# Zinc carboxypeptidase A 1 (Dmel\CG2915), Drosophila melanogaster

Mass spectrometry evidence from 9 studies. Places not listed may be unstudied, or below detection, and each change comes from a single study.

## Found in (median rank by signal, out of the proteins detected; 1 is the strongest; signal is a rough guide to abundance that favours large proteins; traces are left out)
- prepupa: rank 750 of 6900 (1 study)
- larva: rank 920 of 5100 (2 studies, 620 to 1200)
- testis: rank 1200 of 5700 (1 study)
- S2 cells: rank 710 of 1400 (1 study)
- whole body: rank 1300 of 4300 (2 studies, 1200 to 1400)
- S2 cells (Drosophila melanogaster with Cricket paralysis virus): rank 760 of 1400 (1 study)
- head: rank 1500 of 5100 (2 studies)
- male accessory gland: rank 890 of 1500 (1 study)

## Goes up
- POLγ exonuclease-deficient mtDNA mutator vs tamas wild-type control [fat body of third instar Drosophila melanogaster larvae]: 1.6× (n=4)
- salm knockdown vs wild type [indirect flight muscles of adult Drosophila melanogaster]: 4.3× (n=2)
- germ-free vs conventionally reared [whole Drosophila melanogaster flies]: 2.4× (n=3)

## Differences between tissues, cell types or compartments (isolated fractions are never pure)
- jump muscle vs flight muscle [Drosophila melanogaster]: 2.7× higher (n=2)